5-Aminolevulinic acid

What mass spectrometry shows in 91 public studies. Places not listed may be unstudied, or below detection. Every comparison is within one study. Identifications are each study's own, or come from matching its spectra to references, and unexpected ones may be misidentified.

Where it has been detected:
* blood plasma (Homo sapiens) [9 studies]
* blood serum (Homo sapiens) [4 studies]
* urine (Homo sapiens) [4 studies]
* feces (Homo sapiens) [4 studies]
* feces (Mus musculus) [4 studies]
* liver (Mus musculus) [4 studies]
* blood serum (Mus musculus) [4 studies]
* left ventricle (Homo sapiens) [3 studies]
* feces (microbial community with Homo sapiens) [3 studies]
* blood serum (Canis lupus familiaris) [2 studies]
* right ventricle (Homo sapiens) [2 studies]
* cecal contents (Mus musculus) [2 studies]
* kidney (Mus musculus) [2 studies]
* blood plasma (Mus musculus) [2 studies]
* hippocampus (Rattus norvegicus) [2 studies]
* whole animal (Aphaenogaster picea) [1 study]
* uterine fluid (Bos taurus) [1 study]
* L1 larva (Caenorhabditis elegans) [1 study]
* cultured cells (Candida albicans) [1 study]
* milk (Capra hircus) [1 study]
* mother bulb (Corydalis yanhusuo) [1 study]
* son bulb (Corydalis yanhusuo) [1 study]
* larva (Danio rerio) [1 study]
* head (Drosophila melanogaster) [1 study]
* pancreatic cyst fluid (Homo sapiens) [1 study]
* breast milk (Homo sapiens) [1 study]
* xenograft tumor (Homo sapiens with Mus musculus) [1 study]
* HK-2 cells (Homo sapiens) [1 study]
* 786-O cells (Homo sapiens) [1 study]
* 786-M1A cells (Homo sapiens) [1 study]
* 786-M2A cells (Homo sapiens) [1 study]
* saliva (Homo sapiens) [1 study]
* blood (Homo sapiens) [1 study]
* amniotic fluid (Homo sapiens) [1 study]
* IMR-90 cells (Homo sapiens) [1 study]
* clear cell renal cell carcinoma (Homo sapiens) [1 study]
* kidney (Homo sapiens) [1 study]
* right atrium (Homo sapiens) [1 study]
* neural progenitor cells (Homo sapiens) [1 study]
* iPSC-derived neural progenitor cells (Homo sapiens) [1 study]
* liver (Macaca fascicularis) [1 study]
* hepatic portal vein serum (Macaca fascicularis) [1 study]
* pupa (Megachile rotundata) [1 study]
* bone marrow (Mus musculus) [1 study]
* induced pluripotent stem cells (Mus musculus) [1 study]
* embryonic stem cells (Mus musculus) [1 study]
* feces (Mus musculus with Bacteroides acidifaciens) [1 study]
* feces (Mus musculus with Clostridia) [1 study]
* feces (Mus musculus with Escherichia coli) [1 study]
* CD8+ T cells (Mus musculus) [1 study]
* quadriceps muscle (Mus musculus) [1 study]
* tumor-infiltrating neutrophils (Mus musculus) [1 study]
* cecum (Mus musculus) [1 study]
* cecum (Mus musculus with microbial community) [1 study]
* cerebral cortex (Mus musculus) [1 study]
* heart (Mus musculus) [1 study]
* feces (Mus musculus with Limosilactobacillus reuteri) [1 study]
* lung tumor-derived cell lines (Mus musculus) [1 study]
* splenic Tfh cells (Mus musculus) [1 study]
* colon (Mus musculus) [1 study]
* infected red blood cells (Plasmodium falciparum with Homo sapiens) [1 study]
* hypothalamus (Rattus norvegicus) [1 study]
* amniotic fluid (Rattus norvegicus) [1 study]
* blood plasma (Rattus norvegicus) [1 study]
* urine (Rattus norvegicus) [1 study]
* cerebral cortex (Rattus norvegicus) [1 study]
* cultured cells (Saccharomyces cerevisiae) [1 study]
* cultured cells (Toxoplasma gondii) [1 study]
* flag leaf (Triticum aestivum) [1 study]
* cultured cells (Trypanosoma brucei brucei) [1 study]
* small intestine contents (microbial community with Mus musculus) [1 study]
* cecal contents (microbial community with Mus musculus) [1 study]
* stromatolite mat (microbial community) [1 study]
* feces (microbial community with Mus musculus) [1 study]

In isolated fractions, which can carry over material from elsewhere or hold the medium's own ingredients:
* breast milk, fat fraction (Homo sapiens) [1 study]
* breast milk, skim fraction (Homo sapiens) [1 study]
* neural progenitor cells, culture medium (Homo sapiens) [1 study]
* culture medium (Mus musculus) [1 study]
* brain, tissue homogenate supernatant (Mus musculus with Staphylococcus aureus) [1 study]

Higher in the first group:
* ad libitum vs isocaloric feeding, both non-cachectic C26 [serum of adult male CD2F1 mice bearing C26 colon carcinoma tumors]: 1.6x (n=10)
* metronidazole vs placebo, both on high-fat diet [cecal contents of 129S1/SvImJ mice]: 3.9x (n=4)
* vancomycin vs placebo, both on high-fat diet [cecal contents of 129S1/SvImJ mice]: 6.2x (n=4)
* metronidazole vs placebo, both on high-fat diet [cecal contents of C57BL/6J mice]: 2.5x (n=4)
* vancomycin vs placebo, both on high-fat diet [cecal contents of C57BL/6J mice]: 5.3x (n=4)
* fiber-rich vs fiber-free diet, both colonized with 14SM [cecal contents of BALB/c mice colonized with a 14-member synthetic human gut microbiota]: 2.3x (n=4)
* 14SM colonization vs germ-free, both on fiber-free diet [cecal contents of BALB/c mice colonized with a 14-member synthetic human gut microbiota vs cecal contents of germ-free BALB/c mice]: 1.8x (n=4)
* 14SM colonization vs germ-free, both on fiber-rich diet [cecal contents of BALB/c mice colonized with a 14-member synthetic human gut microbiota vs cecal contents of germ-free BALB/c mice]: 4.6x (n=4)
* high-cellulose purified diet vs low-fiber purified diet, both with anti-PD-1 [feces of female C57BL/6J mice bearing subcutaneous tumors]: 2.6x (n=6)
* high-cellulose purified diet with 1.9% inulin vs low-fiber purified diet, both with anti-PD-1 [feces of female C57BL/6J mice bearing subcutaneous tumors]: 2.4x (n=6)
* high-cellulose purified diet with 8% inulin vs low-fiber purified diet, both with anti-PD-1 [feces of female C57BL/6J mice bearing subcutaneous tumors]: 5.9x (n=6)
* nephron progenitor Tsc1 knockout vs wild type, both vehicle [kidneys of newborn (P0) mice]: 2.2x (n=7)
* maturity period vs expansion period [mother bulbs of field-grown Corydalis yanhusuo]: 3.5x (n=3)
* day 14 vs day 3 post-infection [periprosthetic tissue homogenate supernatant from C57BL/6J mice with S. aureus prosthetic joint infection]: 2x (n=5)

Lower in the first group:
* streptomycin treatment vs untreated [cecal contents of adult C57BL/6 mice]: 2x (n=4)
* high-fat diet (placebo water) vs chow diet [cecal contents of 129S1/SvImJ mice]: 4.9x (n=4)
* high-fat diet (placebo water) vs chow diet [cecal contents of C57BL/6J mice]: 5x (n=3)
* Bacteroides acidifaciens colonization vs germ-free [feces of germ-free C57BL/6 mice]: 2.1x (n=4)
* Escherichia coli colonization vs germ-free [feces of germ-free C57BL/6 mice]: 3.2x (n=3)
* prenatal rapamycin vs vehicle in Tsc1 knockout [kidneys of newborn (P0) mice]: 1.8x (n=5)
* acute 5% CCl4 vs olive oil control [liver of mice]: 1.5x (n=6)
* high-fat diet with 1.5% BHA vs high-fat diet alone [liver of adult male and female C57BL/6J mice]: 2.7x (n=14)
* red-eye pupae vs prepupae [whole pupae of the alfalfa leafcutting bee Megachile rotundata]: 2.1x (n=20)
* once-weekly prednisone vs vehicle [quadriceps muscle of 6-month-old male DBA/2J-mdx mice]: 1.9x (n=3)
* 15 days of water withholding vs well-watered control [roots of six-month-old potted Haloxylon salicornicum seedlings]: 14x (n=4)
* rewatering for 15 days after drought vs well-watered control [shoots of six-month-old potted Haloxylon salicornicum seedlings]: 4.9x (n=4)

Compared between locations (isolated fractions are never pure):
* galea vs brain, day 3 post-infection [Mus musculus tissue homogenate supernatant]: 33x lower (n=5)
* son bulb vs mother bulb, expansion period [Corydalis yanhusuo]: 1.8x higher (n=3)
* son bulb vs mother bulb, maturity period [Corydalis yanhusuo]: 1.7x lower (n=3)